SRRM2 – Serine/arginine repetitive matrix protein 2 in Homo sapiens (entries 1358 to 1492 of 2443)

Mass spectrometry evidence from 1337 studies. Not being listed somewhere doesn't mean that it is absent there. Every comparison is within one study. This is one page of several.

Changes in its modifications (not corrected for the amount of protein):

S1582 phosphorylation (Q9UQ35): human retinal pigment epithelial cells | USP7 inhibitor (4 h) vs untreated | 1.6× lower (n=2)
S1582 phosphorylation (Q9UQ35): human retinal pigment epithelial cells | okadaic acid vs untreated | 1.8× lower (n=3)
S1582 phosphorylation (Q9UQ35): human RPE-1 retinal pigment epithelial cells | DYRK1A(WT)-SFB overexpression vs parental | 1.4× higher (n=4)
S1582 phosphorylation (Q9UQ35): human RPE-1 retinal pigment epithelial cells | kinase-dead DYRK1A(K188R)-SFB vs wild-type DYRK1A-SFB overexpression | 1.6× lower (n=4)
S1582 phosphorylation (Q9UQ35): human SW-480 colorectal adenocarcinoma cells | LB-100 (4 µM, 12 h) vs untreated | 1.7× lower (n=4)
S1582 phosphorylation (Q9UQ35): human SW837 colorectal cancer cells | MRTX1257 (72 h) vs DMSO | 4× higher (n=4)
S1596 phosphorylation (Q9UQ35): human 59M ovarian cancer cells | CT45 siRNA vs control siRNA, untreated | 2.7× higher (n=4)
S1598 phosphorylation (Q9UQ35): human OVCAR5 ovarian cancer cells | cisplatin for 24 h vs untreated, V5-CT45 cells | quantified only in CT45 cisplatin 24h (n=4)
S1600 phosphorylation (Q9UQ35): human MM.1S multiple myeloma cells | z-VAD-FMK added to carfilzomib vs carfilzomib alone | 1.6× lower (n=3)
S1600 phosphorylation (Q9UQ35): human pluripotent stem cells differentiating into cerebral organoids | 8 days vs 0 min of differentiation | 1.9× lower (n=4)
S1600 phosphorylation (Q9UQ35): human SW837 colorectal cancer cells | MRTX1257 (24 h) vs DMSO | 2.2× higher (n=4)
S1601 phosphorylation (Q9UQ35): human NCI-H358 lung cancer cells | MRTX1257 (72 h) vs DMSO | 1.6× higher (n=4)
S1601 phosphorylation (Q9UQ35): human MM.1S multiple myeloma cells | z-VAD-FMK added to carfilzomib vs carfilzomib alone | 1.5× lower (n=3)
S1601 phosphorylation (Q9UQ35): human OVCAR-8 ovarian cancer cells | brigatinib (2.5 µM, 24 h) vs untreated | 1.4× higher (n=3)
S1601 phosphorylation (Q9UQ35): human pluripotent stem cells differentiating into cerebral organoids | 8 days vs 0 min of differentiation | 1.5× lower (n=4)
S1601 phosphorylation (Q9UQ35): human SW837 colorectal cancer cells | MRTX1257 (72 h) vs DMSO | 1.8× higher (n=4)
S1616 phosphorylation (Q9UQ35): human retinal pigment epithelial cells | USP7 inhibitor (4 h) vs untreated | 1.5× lower (n=2)
S1616 phosphorylation (Q9UQ35): human RPE-1 retinal pigment epithelial cells | DYRK1A(WT)-SFB overexpression vs parental | 1.9× higher (n=4)
S1616 phosphorylation (Q9UQ35): human RPE-1 retinal pigment epithelial cells | kinase-dead DYRK1A(K188R)-SFB vs wild-type DYRK1A-SFB overexpression | 1.9× lower (n=4)
S1618 phosphorylation (Q9UQ35): human NCI-H358 lung cancer cells | MRTX1257 (72 h) vs DMSO | 2× higher (n=4)
S1618 phosphorylation (Q9UQ35): human MM.1S multiple myeloma cells | 18 nM carfilzomib (24 h) vs DMSO | 8.3× higher (n=3)
S1620 phosphorylation (Q9UQ35): human MIA PaCa-2 pancreatic cancer cells | MRTX1257 (24 h) vs DMSO | 1.9× higher (n=4)
S1620 phosphorylation (Q9UQ35): human retinal pigment epithelial cells | USP7 inhibitor (4 h) vs untreated | 1.4× lower (n=2)
S1620 phosphorylation (Q9UQ35): human retinal pigment epithelial cells | okadaic acid vs untreated | 1.4× lower (n=3)
S1620 phosphorylation (Q9UQ35): human SW837 colorectal cancer cells | MRTX1257 (72 h) vs DMSO | 3.7× higher (n=4)
S1620 and/or S1621 phosphorylation (Q9UQ35): human Jurkat T cells | activation for 6 h vs unstimulated | 3× higher (n=3)
S1621 phosphorylation (Q9UQ35): human NCI-H358 lung cancer cells | MRTX1257 (72 h) vs DMSO | 1.6× higher (n=4)
S1621 phosphorylation (Q9UQ35): human MM.1S multiple myeloma cells | 18 nM carfilzomib (24 h) vs DMSO | 12× higher (n=3)
S1621 phosphorylation (Q9UQ35): human OVCAR5 ovarian cancer cells | cisplatin for 24 h vs untreated, V5-CT45 cells | 3.1× higher (n=4)
S1621 phosphorylation (Q9UQ35): human retinal pigment epithelial cells | USP7 inhibitor (2 h) vs untreated | 1.5× lower (n=3)
S1621 phosphorylation (Q9UQ35): human retinal pigment epithelial cells | USP7 inhibitor (4 h) vs untreated | 1.9× lower (n=2)
S1621 phosphorylation (Q9UQ35): human retinal pigment epithelial cells | okadaic acid vs untreated | 1.5× lower (n=3)
S1621 phosphorylation (Q9UQ35): human pluripotent stem cells differentiating into cerebral organoids | 8 days vs 0 min of differentiation | 1.4× lower (n=4)
S1621 phosphorylation (Q9UQ35): human SW837 colorectal cancer cells | MRTX1257 (24 h) vs DMSO | 1.3× lower (n=4)
S1621 phosphorylation (Q9UQ35): human SW837 colorectal cancer cells | MRTX1257 (72 h) vs DMSO | 1.7× higher (n=4)
S1648 phosphorylation (Q9UQ35): human A549 cells | HBSS starvation (1 h) vs fed DMEM | 1.8× lower (n=6)
S1648 phosphorylation (Q9UQ35): human NCI-H358 lung cancer cells | MRTX1257 (72 h) vs DMSO | 1.5× higher (n=4)
S1648 phosphorylation (Q9UQ35): human PANC-1 pancreatic carcinoma cells | vvDD-IL2 vaccinia virus infection vs mock | 1.4× lower (n=4)
S1648 phosphorylation (Q9UQ35): human pluripotent stem cells differentiating into cerebral organoids | 8 days vs 0 min of differentiation | 1.4× lower (n=4)
S1652 and/or S1653 phosphorylation (Q9UQ35): human PANC-1 pancreatic carcinoma cells | vvDD-IL2 vaccinia virus infection vs mock | 1.4× lower (n=4)
S1653 phosphorylation (Q9UQ35): human MIA PaCa-2 pancreatic cancer cells grown in 3D ultra-low adherence culture | ARS-1620 (24 h) vs DMSO | 6.6× higher (n=3)
S1654 phosphorylation (Q9UQ35): human PANC-1 pancreatic carcinoma cells | vvDD-IL2 vaccinia virus infection vs mock | 1.4× lower (n=4)
S1657 phosphorylation (Q9UQ35): human MIA PaCa-2 pancreatic cancer cells grown in 3D ultra-low adherence culture | ARS-1620 (24 h) vs DMSO | 4.4× higher (n=3)
S1657 phosphorylation (Q9UQ35): human PANC-1 pancreatic carcinoma cells | vvDD-IL2 vaccinia virus infection vs mock | 1.4× lower (n=4)
S1672 phosphorylation (Q9UQ35): human Jurkat T cells | activation for 18 h vs unstimulated | 2.7× higher (n=3)
S1672 and/or S1674 phosphorylation (Q9UQ35): human retinal pigment epithelial cells | okadaic acid vs untreated | 1.3× lower (n=3)
S1674 phosphorylation (Q9UQ35): human NCI-H358 lung cancer cells | MRTX1257 (24 h) vs DMSO | 2× higher (n=4)
S1674 phosphorylation (Q9UQ35): human MIA PaCa-2 pancreatic cancer cells | MRTX1257 (24 h) vs DMSO | 1.7× higher (n=4)
S1674 phosphorylation (Q9UQ35): human SW837 colorectal cancer cells | MRTX1257 (72 h) vs DMSO | 2× higher (n=4)
S1675 phosphorylation (Q9UQ35): human 59M ovarian cancer cells | CT45 siRNA vs control siRNA, untreated | 2.7× higher (n=4)
S1675 phosphorylation (Q9UQ35): human NCI-H358 lung cancer cells | MRTX1257 (24 h) vs DMSO | 1.7× higher (n=4)
S1675 phosphorylation (Q9UQ35): human Jurkat T cells | activation for 18 h vs unstimulated | 1.8× higher (n=3)
S1675 phosphorylation (Q9UQ35): human MIA PaCa-2 pancreatic cancer cells | MRTX1257 (24 h) vs DMSO | 2.6× higher (n=4)
S1675 phosphorylation (Q9UQ35): human pluripotent stem cells differentiating into cerebral organoids | 8 days vs 0 min of differentiation | 1.6× lower (n=4)
S1675 phosphorylation (Q9UQ35): human SW837 colorectal cancer cells | MRTX1257 (24 h) vs DMSO | 1.4× higher (n=4)
S1690 phosphorylation (Q9UQ35): human retinal pigment epithelial cells | okadaic acid vs untreated | 1.5× lower (n=3)
S1691 phosphorylation (Q9UQ35): human H1944 lung adenocarcinoma cells grown after hormone deprivation | hydrocortisone (2.75 µM, 48 h) vs vehicle | 2.9× lower (n=3)
S1691 phosphorylation (Q9UQ35): human MIA PaCa-2 cells | 10% serum (10 min) vs untreated | 10× lower (n=4)
S1691 phosphorylation (Q9UQ35): human MM.1S multiple myeloma cells | z-VAD-FMK added to carfilzomib vs carfilzomib alone | 1.6× lower (n=3)
S1691 phosphorylation (Q9UQ35): human retinal pigment epithelial cells | okadaic acid vs untreated | 1.6× lower (n=3)
S1693 phosphorylation (Q9UQ35): human 59M ovarian cancer cells | CT45 siRNA vs control siRNA, untreated | 2.6× higher (n=4)
S1693 phosphorylation (Q9UQ35): human BL-2 Burkitt lymphoma cells | 30 min anti-IgM stimulation vs unstimulated, both with DMSO solvent | 2.1× lower (n=2)
S1693 phosphorylation (Q9UQ35): human NCI-H358 lung cancer cells | MRTX1257 (24 h) vs DMSO | 2.3× higher (n=4)
S1693 phosphorylation (Q9UQ35): human HaCaT cells | 10% serum (10 min) vs untreated | 44× lower (n=4)
S1693 phosphorylation (Q9UQ35): human MIA PaCa-2 pancreatic cancer cells | MRTX1257 (24 h) vs DMSO | 1.3× higher (n=4)
S1693 phosphorylation (Q9UQ35): human MM.1S multiple myeloma cells | z-VAD-FMK added to carfilzomib vs carfilzomib alone | 3.3× lower (n=3)
S1693 phosphorylation (Q9UQ35): human retinal pigment epithelial cells | USP7 inhibitor (2 h) vs untreated | 1.5× lower (n=3)
S1693 phosphorylation (Q9UQ35): human retinal pigment epithelial cells | USP7 inhibitor (4 h) vs untreated | 1.6× lower (n=2)
S1693 phosphorylation (Q9UQ35): human retinal pigment epithelial cells | okadaic acid vs untreated | 1.8× lower (n=3)
S1693 phosphorylation (Q9UQ35): human RPE-1 retinal pigment epithelial cells | DYRK1A(WT)-SFB overexpression vs parental | 1.4× higher (n=4)
S1693 phosphorylation (Q9UQ35): human RPE-1 retinal pigment epithelial cells | kinase-dead DYRK1A(K188R)-SFB vs wild-type DYRK1A-SFB overexpression | 1.4× lower (n=4)
S1693 phosphorylation (Q9UQ35): differentiated human SGBS adipocytes at day 12 vs human SGBS preadipocytes | differentiated adipocytes (solvent) vs preadipocytes | 2.4× higher (n=4)
S1693 phosphorylation (Q9UQ35): human SU-DHL-4 cells | additional 10% serum (10 min) vs untreated | 67× lower (n=4)
S1693 phosphorylation (Q9UQ35): human SW-480 colorectal adenocarcinoma cells | LB-100 (4 µM, 12 h) vs untreated | 2.2× lower (n=4)
S1693 phosphorylation (Q9UQ35): human SW837 colorectal cancer cells | MRTX1257 (24 h) vs DMSO | 1.3× higher (n=4)
S1694 phosphorylation (Q9UQ35): human 59M ovarian cancer cells | CT45 siRNA vs control siRNA, untreated | 2.8× higher (n=4)
S1694 phosphorylation (Q9UQ35): human BT-474 cells | 10% serum (10 min) vs untreated | 5.9× lower (n=4)
S1694 phosphorylation (Q9UQ35): human DLD-1 cells | 10% serum (10 min) vs untreated | 22× lower (n=4)
S1694 phosphorylation (Q9UQ35): human NCI-H358 lung cancer cells | MRTX1257 (24 h) vs DMSO | 2.4× higher (n=4)
S1694 phosphorylation (Q9UQ35): human HaCaT cells | 10% serum (10 min) vs untreated | 2.6× lower (n=4)
S1694 phosphorylation (Q9UQ35): human HepG2 cells | 10% serum (10 min) vs untreated | 10× lower (n=4)
S1694 phosphorylation (Q9UQ35): human MIA PaCa-2 pancreatic cancer cells | MRTX1257 (24 h) vs DMSO | 1.6× higher (n=4)
S1694 phosphorylation (Q9UQ35): human MM.1S multiple myeloma cells | z-VAD-FMK added to carfilzomib vs carfilzomib alone | 5× lower (n=3)
S1694 phosphorylation (Q9UQ35): human RPE-1 retinal pigment epithelial cells | kinase-dead DYRK1A(K188R)-SFB vs wild-type DYRK1A-SFB overexpression | 1.6× lower (n=4)
S1694 phosphorylation (Q9UQ35): differentiated human SGBS adipocytes at day 12 vs human SGBS preadipocytes | differentiated adipocytes (solvent) vs preadipocytes | 3.9× higher (n=4)
S1694 phosphorylation (Q9UQ35): human SU-DHL-4 cells | additional 10% serum (10 min) vs untreated | 1.6× lower (n=4)
S1694 phosphorylation (Q9UQ35): human SW-480 colorectal adenocarcinoma cells | LB-100 (4 µM, 12 h) vs untreated | 2× lower (n=4)
S1709 phosphorylation (Q9UQ35): human pluripotent stem cells differentiating into cerebral organoids | 1 day vs 0 min of differentiation | 2.2× lower (n=4)
S1709 phosphorylation (Q9UQ35): human pluripotent stem cells differentiating into cerebral organoids | 4 days vs 0 min of differentiation | 1.6× lower (n=4)
S1709 phosphorylation (Q9UQ35): human pluripotent stem cells differentiating into cerebral organoids | 8 days vs 0 min of differentiation | 1.8× lower (n=4)
S1709 and/or S1711 and/or S1712 phosphorylation (Q9UQ35): human PANC-1 pancreatic carcinoma cells | vvDD-IL2 vaccinia virus infection vs mock | 1.4× higher (n=4)
S1712 phosphorylation (Q9UQ35): human pluripotent stem cells differentiating into cerebral organoids | 1 day vs 0 min of differentiation | 1.9× lower (n=4)
S1712 phosphorylation (Q9UQ35): human pluripotent stem cells differentiating into cerebral organoids | 4 days vs 0 min of differentiation | 1.7× lower (n=4)
S1712 phosphorylation (Q9UQ35): human pluripotent stem cells differentiating into cerebral organoids | 8 days vs 0 min of differentiation | 1.8× lower (n=4)
S1713 phosphorylation (Q9UQ35): human pluripotent stem cells differentiating into cerebral organoids | 1 day vs 0 min of differentiation | 2× lower (n=4)
S1713 phosphorylation (Q9UQ35): human pluripotent stem cells differentiating into cerebral organoids | 4 days vs 0 min of differentiation | 1.7× lower (n=4)
S1718 and/or T1720 phosphorylation (Q9UQ35): human MDA-MB-231 breast cancer cells | PPP1R9B knockout vs parental cells | 7.3× higher (n=3)
S1727 phosphorylation (Q9UQ35): human 59M ovarian cancer cells | CT45 siRNA vs control siRNA, untreated | 1.8× higher (n=4)
S1727 phosphorylation (Q9UQ35): FACS-sorted erythroid cells from in vitro differentiation of human CD34+ hematopoietic stem and progenitor cells | orthochromatic stage vs polychromatophilic stage | 5.1× higher (n=4)
S1727 phosphorylation (Q9UQ35): human MIA PaCa-2 pancreatic cancer cells | MRTX1257 (24 h) vs DMSO | 2.2× higher (n=4)
S1727 phosphorylation (Q9UQ35): human RPE1 epithelial cells | DYRK1B-SFB overexpression (doxycycline, 36 h) vs DYRK1B control line | 1.8× lower (n=2)
S1727 phosphorylation (Q9UQ35): human pluripotent stem cells differentiating into cerebral organoids | 1 day vs 0 min of differentiation | 1.4× lower (n=4)
S1727 phosphorylation (Q9UQ35): human pluripotent stem cells differentiating into cerebral organoids | 4 days vs 0 min of differentiation | 1.4× lower (n=4)
S1727 and/or S1729 phosphorylation (Q9UQ35): human SW-480 colorectal adenocarcinoma cells | LB-100 (4 µM, 12 h) vs untreated | 1.6× lower (n=4)
S1727 and/or S1729 and/or S1731 phosphorylation (Q9UQ35): human ACHN kidney cancer cells with RICTOR shRNA vs human ACHN kidney cancer cells with scrambled shRNA | RICTOR shRNA vs scrambled shRNA, both after ionizing irradiation | 5.7× lower (n=4)
S1727 and/or S1729 and/or S1731 phosphorylation (Q9UQ35): human ACHN kidney cancer cells with RICTOR shRNA | ionizing irradiation vs not irradiated, RICTOR knockdown | 4.2× lower (n=4)
S1727 and/or S1729 and/or S1731 phosphorylation (Q9UQ35): human retinal pigment epithelial cells | okadaic acid vs untreated | 1.3× lower (n=3)
S1729 phosphorylation (Q9UQ35): human OVCAR5 ovarian cancer cells | cisplatin for 24 h vs untreated, V5 control cells | quantified only in V5 cisplatin 24h (n=4)
S1729 phosphorylation (Q9UQ35): human SW837 colorectal cancer cells | MRTX1257 (72 h) vs DMSO | 2.8× higher (n=4)
S1729 and/or S1731 phosphorylation (Q9UQ35): human 59M ovarian cancer cells | CT45 siRNA vs control siRNA, untreated | 1.8× higher (n=4)
S1731 phosphorylation (Q9UQ35): human OVCAR5 ovarian cancer cells | cisplatin for 24 h vs untreated, V5-CT45 cells | quantified only in CT45 cisplatin 24h (n=4)
S1731 phosphorylation (Q9UQ35): human RPE1 epithelial cells | DYRK1B-SFB overexpression (doxycycline, 36 h) vs DYRK1B control line | 1.8× lower (n=2)
S1731 phosphorylation (Q9UQ35): human SW837 colorectal cancer cells | MRTX1257 (72 h) vs DMSO | 4.1× higher (n=4)
S1731 and/or S1732 phosphorylation (Q9UQ35): human SW-480 colorectal adenocarcinoma cells | LB-100 (4 µM, 12 h) vs untreated | 1.6× lower (n=4)
S1732 phosphorylation (Q9UQ35): human 59M ovarian cancer cells | CT45 siRNA vs control siRNA, untreated | 1.8× higher (n=4)
S1732 phosphorylation (Q9UQ35): human SW837 colorectal cancer cells | MRTX1257 (72 h) vs DMSO | 2.6× higher (n=4)
S1747 and/or S1749 and/or S1750 phosphorylation (Q9UQ35): human retinal pigment epithelial cells | okadaic acid vs untreated | 1.3× lower (n=3)
S1762 phosphorylation (Q9UQ35): human PANC-1 pancreatic carcinoma cells | vvDD-IL2 vaccinia virus infection vs mock | 1.4× higher (n=4)
S1762 and/or S1764 phosphorylation (Q9UQ35): human retinal pigment epithelial cells | okadaic acid vs untreated | 1.6× lower (n=3)
S1764 phosphorylation (Q9UQ35): human PANC-1 pancreatic carcinoma cells | vvDD-IL2 vaccinia virus infection vs mock | 1.4× higher (n=4)
S1791 phosphorylation (Q9UQ35): human PANC-1 pancreatic carcinoma cells | vvDD-IL2 vaccinia virus infection vs mock | 1.4× higher (n=4)
S1791 and/or S1793 and/or S1794 phosphorylation (Q9UQ35): human retinal pigment epithelial cells | okadaic acid vs untreated | 2.1× lower (n=3)
S1793 phosphorylation (Q9UQ35): human PANC-1 pancreatic carcinoma cells | vvDD-IL2 vaccinia virus infection vs mock | 1.5× higher (n=4)
S1796 phosphorylation (Q9UQ35): human pluripotent stem cells differentiating into cerebral organoids | 1 day vs 0 min of differentiation | 1.4× lower (n=4)
S1796 phosphorylation (Q9UQ35): human pluripotent stem cells differentiating into cerebral organoids | 4 days vs 0 min of differentiation | 2.8× lower (n=4)
S1796 phosphorylation (Q9UQ35): human pluripotent stem cells differentiating into cerebral organoids | 8 days vs 0 min of differentiation | 3.6× lower (n=4)
S1818 phosphorylation (Q9UQ35): human Jurkat T cells | activation for 6 h vs unstimulated | 3× lower (n=3)
S1818 phosphorylation (Q9UQ35): human SW-480 colorectal adenocarcinoma cells | LB-100 (4 µM, 12 h) vs untreated | 1.9× lower (n=4)
S182 phosphorylation (Q9UQ35): human MIA PaCa-2 pancreatic cancer cells | MRTX1257 (24 h) vs DMSO | 2.5× higher (n=4)
S182 phosphorylation (Q9UQ35): human pluripotent stem cells differentiating into cerebral organoids | 1 day vs 0 min of differentiation | 1.5× lower (n=4)
S182 phosphorylation (Q9UQ35): human pluripotent stem cells differentiating into cerebral organoids | 4 days vs 0 min of differentiation | 2.7× lower (n=4)
S182 phosphorylation (Q9UQ35): human pluripotent stem cells differentiating into cerebral organoids | 8 days vs 0 min of differentiation | 1.8× lower (n=4)
S1822 phosphorylation (Q9UQ35): human 59M ovarian cancer cells | CT45 siRNA vs control siRNA, carboplatin | 1.7× higher (n=4)
S1822 phosphorylation (Q9UQ35): human HCT116 cells | Salmonella infection for 2 h vs 30 min | 1.5× higher (n=3)
S1822 phosphorylation (Q9UQ35): human Jurkat T cells | activation for 6 h vs unstimulated | 2.9× lower (n=3)